**AOC3 Amine oxidase [copper-containing] 3 in Homo sapiens**

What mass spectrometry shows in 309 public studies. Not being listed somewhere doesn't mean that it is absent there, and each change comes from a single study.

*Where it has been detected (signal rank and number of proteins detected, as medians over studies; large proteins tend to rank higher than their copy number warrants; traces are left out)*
- thoracic aorta: rank 6 of 6800 (1 study)
- temporal artery: rank 13 of 4200 (1 study)
- cultured adipocytes: rank 16 of 6000 (1 study)
- visceral adipose tissue: rank 14 of 2300 (3 studies, 10 to 55)
- occipital artery: rank 21 of 4200 (1 study)
- subcutaneous adipose tissue: rank 20 of 3100 (4 studies, 3 to 32)
- intracranial artery: rank 11 of 420 (1 study)
- colon submucosa/wall: rank 40 of 3000 (1 study)
- synovial membrane: rank 70 of 7000 (1 study)
- olfactory mucosa: rank 50 of 3300 (1 study)
- femoral artery: rank 59 of 3600 (1 study)
- mature scar: rank 38 of 1400 (1 study)
- breast: rank 53 of 2600 (5 studies, 28 to 510)
- adipocytes: rank 66 of 3700 (2 studies, 1 to 130)
- lung alveoli: rank 47 of 1700 (1 study)
- uterosacral ligament: rank 37 of 870 (1 study)
- skull bone marrow: rank 83 of 4300 (1 study)
- infrarenal aorta: rank 74 of 2300 (1 study)
- mammary gland: rank 50 of 950 (1 study)
- alveoli: rank 64 of 1400 (1 study)
- umbilical artery: rank 39 of 500 (1 study)
- brown adipocytes: rank 100 of 3100 (1 study)
- appendix: rank 86 of 2000 (1 study)
- carotid atherosclerotic plaque: rank 110 of 3000 (2 studies, 96 to 130)
- gastric tumor stroma: rank 86 of 1500 (1 study)
- carotid artery: rank 80 of 1200 (2 studies, 44 to 120)
- colon: rank 160 of 4300 (9 studies, middle half 100 to 630)
- fibroblastic foci: rank 110 of 2000 (2 studies, 76 to 150)
- arterial media: rank 69 of 670 (1 study)
- meninges: rank 140 of 2800 (2 studies, 66 to 220)
- peritoneum: rank 54 of 320 (1 study)
- colon mucosa: rank 190 of 3700 (4 studies, 130 to 390)
- skull: rank 210 of 4200 (2 studies, 110 to 300)
- pelvis: rank 250 of 5400 (1 study)
- vertebral bone marrow: rank 98 of 760 (1 study)
- kidney tubules: rank 260 of 5000 (1 study)
- adrenal gland: rank 300 of 6300 (3 studies, 80 to 300)
- pelvis bone marrow: rank 300 of 5500 (1 study)
- lymph: rank 65 of 250 (1 study)
- skin: rank 250 of 3600 (8 studies, middle half 150 to 480)
- thyroid: rank 200 of 1900 (1 study)
- urinary bladder: rank 260 of 3100 (2 studies, 91 to 430)
- muscle-tendon tissue: rank 270 of 3000 (1 study)
- intestine: rank 240 of 2400 (2 studies, 160 to 330)
- lung: rank 280 of 3100 (11 studies, middle half 82 to 590)
- vertebra: rank 390 of 5700 (1 study)
- paraganglioma: rank 310 of 3500 (1 study)
- jejunal mucosa: rank 460 of 6400 (1 study)
- lung tumor: rank 400 of 4700 (5 studies, 270 to 1300)
- cerebral arteries: rank 120 of 430 (1 study)
- pancreatic stroma: rank 260 of 2000 (1 study)
- kidney cortex: rank 420 of 4600 (2 studies, 360 to 480)
- IVF culture medium: rank 60 of 90 (1 study)
- melanoma: rank 500 of 6100 (2 studies, 440 to 560)
- myocardium: rank 340 of 2800 (1 study)
- terminal ileum: rank 260 of 1500 (1 study)
- right atrial appendage: rank 420 of 3900 (1 study)
- prostate: rank 350 of 2500 (4 studies, 180 to 3200)
- sonicate fluid: rank 360 of 2700 (1 study)
- left atrium: rank 510 of 5300 (1 study)
- proximal colon: rank 280 of 1600 (1 study)
- rectal cancer: rank 450 of 4000 (1 study)
- kidney tubulointerstitium: rank 590 of 6800 (1 study)
- nasal mucosa: rank 360 of 2400 (2 studies, 200 to 520)
- abdominal aorta: rank 190 of 600 (1 study)
- heart: rank 500 of 4300 (2 studies, 440 to 570)
- right ventricle myocardium: rank 390 of 2600 (1 study)
- sural nerve: rank 240 of 920 (1 study)
- seminal vesicle: rank 330 of 1800 (1 study)
- anus: rank 420 of 2600 (1 study)
- trigeminal ganglion: rank 400 of 2300 (1 study)
- distal colon: rank 340 of 1600 (1 study)
- ovary: rank 410 of 2300 (1 study)
- mitral valve: rank 380 of 1900 (2 studies, 280 to 480)
- dermis: rank 370 of 1800 (2 studies, 220 to 520)
- exocrine pancreas: rank 730 of 6700 (1 study)
- metastatic pancreatic ductal adenocarcinoma tumor: rank 740 of 7000 (1 study)
- pancreatic tumor: rank 810 of 8200 (2 studies, 530 to 1100)
- spleen: rank 520 of 3200 (1 study)
- duodenum: rank 340 of 1300 (2 studies, 230 to 440)
- colorectal adenoma: rank 670 of 5200 (2 studies, 380 to 960)
- peripheral nerve: rank 200 of 450 (1 study)
- thyroid gland: rank 600 of 4000 (3 studies, 580 to 780)
- colorectal tumor: rank 610 of 4000 (5 studies, 440 to 1300)
- vertebra bone marrow: rank 710 of 5400 (1 study)
- bile duct: rank 500 of 2800 (2 studies, 360 to 660)
- interventricular septum: rank 720 of 5400 (1 study)
- kidney: rank 530 of 3000 (9 studies, middle half 390 to 680)
- aortic valve: rank 600 of 3800 (1 study)
- left ventricle myocardium: rank 530 of 2700 (2 studies, 520 to 540)
- transplanted colon organoids: rank 840 of 6700 (1 study)
- tubulointerstitium: rank 370 of 1300 (1 study)
- thrombus: rank 520 of 2300 (1 study)
- lymph node perfusate: rank 420 of 1500 (1 study)
- ascending colon: rank 540 of 2300 (1 study)
- gingival fibroblasts (Homo sapiens with Human alphaherpesvirus 1): rank 830 of 5200 (1 study)
- surgical drain fluid: rank 490 of 1700 (1 study)
- liver metastasis: rank 1000 of 7000 (1 study)
- pancreatic neuroendocrine neoplasm: rank 1000 of 7000 (1 study)
- ileum: rank 730 of 3500 (1 study)
- coronary artery: rank 360 of 880 (1 study)
- blood plasma: rank 310 of 640 (11 studies, middle half 270 to 380)
- gastric tumor tissue immune cells: rank 500 of 1600 (1 study)
- follicular fluid: rank 390 of 980 (1 study)
- liver: rank 850 of 4700 (21 studies, middle half 730 to 1200)
- right atrium: rank 900 of 5200 (2 studies, 820 to 990)
- left ventricle: rank 890 of 5000 (5 studies, 660 to 1300)
- testis: rank 790 of 3900 (2 studies, 640 to 950)
- skeletal muscle: rank 620 of 2300 (14 studies, middle half 550 to 850)
- lung fibroblasts on scaffold: rank 260 of 390 (1 study)
- placental villi (Homo sapiens with Zika virus): rank 760 of 3200 (1 study)
- placental villi: rank 770 of 3200 (1 study)
- alveolar type 2 epithelial cells: rank 700 of 2600 (1 study)
- 3D intestinal model (Homo sapiens with Entamoeba histolytica): rank 480 of 1200 (1 study)
- breast lobules: rank 420 of 900 (1 study)
- esophagus: rank 1100 of 5800 (3 studies, 770 to 1300)
- exocrine pancreas parenchyma: rank 720 of 2500 (1 study)
- epithelium overlying fibroblastic foci: rank 750 of 2500 (1 study)
- breast tumor: rank 820 of 2900 (5 studies, 300 to 1200)
- metastatic tumor: rank 700 of 2100 (1 study)
- pancreatic islets: rank 1100 of 4700 (3 studies, 840 to 1800)
- heart left ventricle: rank 1000 of 4300 (4 studies, 960 to 1800)
- small airway: rank 810 of 2600 (1 study)
- granulosa cells: rank 1100 of 4600 (3 studies, 550 to 2700)
- skeletal muscle fibers: rank 760 of 2200 (5 studies, 430 to 950)
- drain fluid: rank 650 of 1500 (1 study)
- lung airway cells: rank 710 of 1500 (1 study)
- pancreas: rank 960 of 2600 (7 studies, 93 to 4000)
- mural thrombus: rank 800 of 1700 (1 study)
- melanoma tumor: rank 1000 of 2700 (1 study)
- outer annulus fibrosus: rank 770 of 1500 (1 study)
- SGBS preadipocytes: rank 1000 of 2600 (1 study)
- soleus muscle: rank 1400 of 4700 (2 studies, 620 to 2100)
- colon goblet cells: rank 1700 of 6800 (1 study)
- olfactory bulb: rank 1200 of 3300 (1 study)
- tumor: rank 1700 of 6200 (1 study)
- pericytes (Homo sapiens with Severe acute respiratory syndrome coronavirus 2): rank 1800 of 6500 (1 study)
- honeycomb cyst airway: rank 1400 of 3500 (1 study)
- pericytes (Homo sapiens with Human immunodeficiency virus 1 with Severe acute respiratory syndrome coronavirus 2): rank 1900 of 6500 (1 study)
- type 1 skeletal muscle fibers: rank 1000 of 1900 (1 study)
- Burkitt lymphoma tumor: rank 1700 of 4900 (1 study)
- adrenal medulla: rank 1200 of 2400 (1 study)
- brainstem: rank 1600 of 4000 (1 study)
- adipose tissue mast cells: rank 1400 of 3000 (1 study)
- type 2 skeletal muscle fibers: rank 1200 of 1900 (1 study)
- gastric tumor tissue: rank 1000 of 1500 (1 study)
- iris: rank 1500 of 2800 (1 study)
- pericytes: rank 2400 of 6500 (1 study)
- ovarian tumor: rank 2700 of 7300 (3 studies, 1900 to 5800)
- white matter: rank 2600 of 6900 (1 study)
- medulloblastoma: rank 2900 of 8200 (1 study)
- medulloblastoma tumor: rank 2900 of 8300 (1 study)
- substantia nigra: rank 2500 of 5200 (1 study)
- craniopharyngioma: rank 2200 of 3600 (1 study)
- hepatocytes: rank 2400 of 4100 (1 study)
- ovarian carcinoma: rank 2600 of 4400 (1 study)
- skin tumor: rank 3200 of 6500 (1 study)
- oral squamous cell carcinoma: rank 2700 of 4600 (1 study)
- tonsil: rank 3000 of 5000 (1 study)
- frontal cortex: rank 2800 of 4100 (1 study)
- cerebral cortex: rank 3400 of 5600 (1 study)
- CD4+CCR6- T cells: rank 3400 of 5000 (1 study)
- brain: rank 3800 of 6300 (1 study)
- colon organoids: rank 4200 of 7500 (1 study)
- Merkel cell carcinoma xenograft tumor (Homo sapiens with Mus musculus): rank 5300 of 11000 (1 study)
- head and neck squamous cell carcinoma tumor: rank 4900 of 9200 (1 study)

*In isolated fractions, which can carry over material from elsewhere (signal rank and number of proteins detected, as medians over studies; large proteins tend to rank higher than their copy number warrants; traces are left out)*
- lung, extracellular vesicles: rank 4 of 1800 (1 study)
- adipocytes, extracellular vesicles: rank 5 of 920 (1 study)
- stromal vascular fraction, extracellular vesicles: rank 5 of 390 (1 study)
- breast adipose tissue, extracellular vesicles: rank 19 of 2300 (1 study)
- adipocytes, mitochondria: rank 20 of 2000 (1 study)
- appendix, lysosome-enriched fraction: rank 22 of 2100 (1 study)
- lung, soluble fraction: rank 40 of 2300 (1 study)
- carotid atherosclerotic plaque, extracellular vesicles: rank 28 of 980 (2 studies, 27 to 30)
- cerebral cortex, microvessels: rank 99 of 6100 (1 study)
- skin, amyloid fibril extract: rank 92 of 1900 (1 study)
- omentum, extracellular matrix: rank 66 of 730 (1 study)
- aorta, anion exchange late peak: rank 120 of 1200 (1 study)
- aorta, whole extract: rank 130 of 1200 (1 study)
- aorta, heparin cation exchange peak: rank 190 of 1900 (1 study)
- bone marrow, extracellular vesicles: rank 140 of 950 (1 study)
- aortic valve, extracellular vesicles: rank 140 of 900 (1 study)
- lung, insoluble fraction: rank 170 of 1400 (1 study)
- aorta, anion exchange early peak: rank 180 of 1200 (1 study)
- blood plasma, depleted of abundant proteins: rank 220 of 1600 (5 studies, 130 to 410)
- liver, microsomes: rank 380 of 3800 (1 study)
- lung scaffold, decellularized extracellular matrix: rank 140 of 480 (1 study)
- brain microvessels, microvessels: rank 280 of 1600 (1 study)
- retina, RIPA buffer extract: rank 480 of 4600 (1 study)
- glomerulus, cellular fraction: rank 360 of 2300 (1 study)
- hippocampus, RIPA buffer extract: rank 500 of 4200 (1 study)
- hippocampus, lysis buffer extract: rank 590 of 4300 (1 study)
- liver, low-speed pellet: rank 540 of 3600 (1 study)
- adipocytes, culture medium: rank 360 of 1600 (1 study)
- blood serum, depleted of abundant proteins: rank 330 of 1100 (3 studies, 240 to 360)
- ascites, extracellular vesicles: rank 540 of 2900 (1 study)
- skin, cellular extract: rank 400 of 1500 (1 study)
- C91/PL cells, virions (Homo sapiens with Human T-lymphotropic virus 1): rank 500 of 2100 (1 study)
- stem cells from human exfoliated deciduous teeth, culture medium: rank 540 of 2100 (1 study)
- kidney tubulointerstitium, cellular fraction: rank 560 of 2000 (1 study)
- white matter, extracellular vesicles: rank 920 of 3500 (1 study)
- angular gyrus, sarkosyl-insoluble fraction: rank 1300 of 7500 (1 study)
- metastatic melanoma tissue, extracellular vesicles: rank 1500 of 6000 (1 study)

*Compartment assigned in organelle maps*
- plasma membrane: SGBS adipocytes

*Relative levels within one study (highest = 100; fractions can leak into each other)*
- mature scar 100, lung alveoli 69, fibroblastic foci 34
- adipocytes 100, white adipose tissue 65, stromal vascular fraction 35
- fractions of blood plasma: depleted of abundant proteins 100
- gastric tumor stroma 100, gastric tumor tissue immune cells 13, gastric tumor tissue 6
- fractions of MDA-MB-231 cells: small extracellular vesicles 100, large extracellular vesicles 76, blebbisomes 8, motile vesicles 8

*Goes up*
- blood plasma of adult humans depleted of 14 abundant proteins; dilated cardiomyopathy vs healthy controls: 1.6x (n=25)
- serum from human adults depleted of abundant proteins; 4 months after COVID-19 vs acute phase: 2.2x (n=16)
- human bone marrow-derived mesenchymal stromal cells expanded in culture; adipogenic differentiation (14 days) vs undifferentiated: quantified only in Adipocytes (n=5)
- cerebrospinal fluid from human patients; subarachnoid hemorrhage vs control: 1.9x (n=4)
- adipocytes differentiated in culture from stromal vascular fraction cells of human subcutaneous adipose tissue; rosiglitazone vs solvent control: 22x (n=7)
- esophageal biopsies from humans; Barrett's esophagus vs normal esophagus: 5.5x (n=5)
- human hiPSC-derived Ngn2-induced neurons vs human hiPSCs; Ngn2-induced neurons (18 days) vs hiPSCs: 5.2x (n=2)
- formalin-fixed paraffin-embedded kidney explant tissue from humans; diabetic kidney disease vs non-diseased kidney: 1.7x (n=5)
- full-thickness skin biopsies from leg wounds of healthy older adults; 2 days after wounding vs 1 day after wounding: 2x (n=14)
- formalin-fixed paraffin-embedded soft tissue sarcoma tumours from patients; leiomyosarcoma vs undifferentiated pleomorphic sarcoma: 2.6x (n=10)
- human SW1222 colorectal cancer cells; hypoxia vs normoxia, both at pH 6.4: 1.7x (n=3)
- formalin-fixed paraffin-embedded testis biopsies from men with azoospermia; Sertoli cell only syndrome vs obstructive azoospermia with normal spermatogenesis: 2x (n=9)

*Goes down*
- adrenal gland tissue from children; adrenocortical tumour vs normal adrenal tissue: 2.6x (n=32)
- ascending colon biopsies from pediatric patients; Crohn's disease affected area vs control: 3x (n=32)
- ascending colon biopsies from pediatric patients; ulcerative colitis affected area vs control: 4.1x (n=30)
- blood plasma from adult human patients with a rare dermatological genetic disease vs blood plasma from adult human control patients; rare dermatological genetic disease patients vs control patients: 2.2x (n=5)
- blood plasma fractions of elderly patients after depletion of abundant proteins; activated platelet-rich plasma vs platelet-poor plasma: 1.5x (n=32)
- high-abundance-protein-depleted serum from adult humans; COVID-19 patients vs healthy controls: 1.3x (n=7)
- surgically resected breast tissue from patients with triple-negative breast cancer; triple-negative breast tumor vs matched adjacent non-tumor tissue: 18x (n=9)
- human carotid artery tissue; complicated lesion vs atheromatous plaque: quantified only in atheroma (n=5)
- human carotid artery tissue; complicated lesion vs atheromatous plaque: quantified only in Atheroma (n=5)
- extracellular vesicles isolated from the interstitium of human colon tissue; colon tumour vs non-tumour mucosa: 3.4x (n=10)
- formalin-fixed paraffin-embedded tissue from colorectal cancer patients; primary colorectal cancer tumour vs normal colon tissue: 3.9x (n=16)
- colon tissue of patients with metastatic colorectal cancer; primary colorectal carcinoma vs normal adjacent mucosa: 21x (n=4)
- colon tissue from colorectal cancer patients; colorectal cancer tumor vs adjacent normal tissue: 6x (n=45)
- colorectal adenocarcinoma tissue of colorectal cancer patients vs colonic mucosa of colorectal cancer patients; colorectal adenocarcinoma vs matched benign colonic mucosa: 3.4x (n=15)
- human gingival fibroblasts cultured in vitro; HSV-1 infection 36 h vs 0 h: 3x (n=3)
- human gingival fibroblasts cultured in vitro; HSV-1 infection 48 h vs 0 h: 2.9x (n=3)
- human gingival fibroblasts cultured in vitro; HSV-1 infection 72 h vs 0 h: 2.8x (n=3)
- proliferative early-passage human IMR90 lung fibroblasts; Inflachromene (5 days) vs untreated: 12x (n=3)
- infrarenal abdominal aorta tissue from human adults; aneurysm tissue without thrombus vs control aorta: 4.3x (n=5)
- liver tissue from patients with hepatocellular carcinoma; hepatocellular carcinoma tumor vs adjacent non-tumor tissue: 8.1x (n=124)
- liver tissue of hepatocellular carcinoma patients; hepatocellular carcinoma tumor vs matched adjacent non-tumor tissue: 3.3x (n=8)
- liver tissue of patients with metastatic colorectal cancer vs colon tissue of patients with metastatic colorectal cancer; liver metastasis vs normal adjacent colon mucosa: 18x (n=4)
- surgically resected lung tissue from lung adenocarcinoma patients; lung adenocarcinoma vs matched adjacent normal lung: 1.9x (n=22)
- lung tissue of non-small cell lung cancer patients; lung tumor vs normal tumor-adjacent tissue: 4.9x (n=25)
- early-stage non-small cell lung cancer tumours; squamous cell carcinoma vs adenocarcinoma: 1.4x (n=32)
- early-stage non-small cell lung cancer tumours; large cell carcinoma vs adenocarcinoma: 1.5x (n=22)
- early-stage non-small cell lung cancer tumours; large cell neuroendocrine carcinoma vs adenocarcinoma: 1.3x (n=10)
- FFPE salivary gland tissue from patients; salivary duct carcinoma vs non-tumoral tissue: 9.9x (n=3)
- formalin-fixed paraffin-embedded soft tissue sarcoma tumours from patients; synovial sarcoma vs undifferentiated pleomorphic sarcoma: 1.5x (n=8)
- sonicate fluid from arthroplasty components removed at revision surgery from people; periprosthetic joint infection vs non-infectious arthroplasty failure: 3.7x (n=24)
- postoperative abdominal drain fluid from patients after pancreatic surgery; postoperative leakage vs no leakage, day 3 after surgery: 1.5x (n=14)
- urothelial bladder cancer tissue from patients; stage T1 grade 2-3 vs stage Ta grade 1 tumours: 2.3x (n=6)
- urothelial bladder cancer tissue from patients; stage T2-T3 grade 3 vs stage Ta grade 1 tumours: 1.9x (n=6)
- uterine fibroid tissue from women undergoing surgery vs uterine myometrium tissue from women undergoing surgery for uterine fibroids; fibroid vs myometrium: 1.5x (n=39)
- tissue-engineered human veins; reconditioning with whole blood vs decellularized: 1.5x (n=15)

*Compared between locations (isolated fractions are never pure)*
- Homo sapiens extracellular vesicles; adipocyte-fraction EVs vs stromal vascular fraction EVs: 2.4x higher (n=11)
- Homo sapiens; primary adipocytes vs stromal vascular fraction: 2.5x higher (n=7)
- Homo sapiens; artery vs adjacent parenchyma, non-demented control: quantified only in Control artery (n=4)
- cortical brain tissue of healthy adult humans; isolated cerebral vessels vs bulk cortical tissue: 110x higher (n=4)
- laser-capture microdissected formalin-fixed lung tissue from humans; epithelium overlying fibroblastic foci vs IPF alveoli: 10x lower (n=11)
- Homo sapiens; tumor cell regions vs cancer-associated fibroblast regions: 18x lower (n=3)
- human heart tissue biopsies from patients undergoing mitral valve surgery; left atrium vs left ventricle: 4x higher (n=3)
- laser-microdissected formalin-fixed paraffin-embedded lung sections from people with idiopathic pulmonary fibrosis; blood vessels vs alveoli: 4.2x higher (n=3)
- extracellular vesicles from human MDA-MB-231 breast cancer cells; MoVes vs small EVs: 13x lower (n=3)
- serum-free conditioned medium of human MRC5 lung fibroblasts; extracellular vesicle fraction vs soluble factor fraction: 15x lower (n=5)
- Homo sapiens; tumor cell compartment vs stroma compartment, primary tumor: 30x lower (n=12)
- Homo sapiens; whole adipose tissue vs stromal vascular fraction: 1.9x higher (n=7)